Title: Arabidopsis thaliana VPS52 (Vacuolar protein sorting-associated protein 52 A) [Q94KD3]

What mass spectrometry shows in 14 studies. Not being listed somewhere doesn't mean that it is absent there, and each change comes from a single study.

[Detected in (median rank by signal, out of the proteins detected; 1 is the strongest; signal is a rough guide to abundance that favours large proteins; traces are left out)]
- root  no. 2200 of 6600 (5 studies, 1900 to 3400)
- seedling  no. 2400 of 6000 (4 studies, 2100 to 2800)
- shoot  no. 2500 of 6100 (2 studies, 2300 to 2700)
- cell suspension culture  no. 2300 of 4800 (1 study)
- seed  no. 3400 of 7800 (1 study)
- whole plant  no. 5100 of 8500 (2 studies, 3500 to 6700)

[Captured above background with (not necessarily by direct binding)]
- streptavidin pull-downs from biotin-treated rhm1-1 mutant seedlings expressing TurboID-YFP-LTI6b vs streptavidin pull-downs from biotin-treated rhm1-1 mutant seedlings without TurboID construct | TurboID-YFP-LTI6b pull-down vs untagged rhm1-1 background | 5.9x (n=3)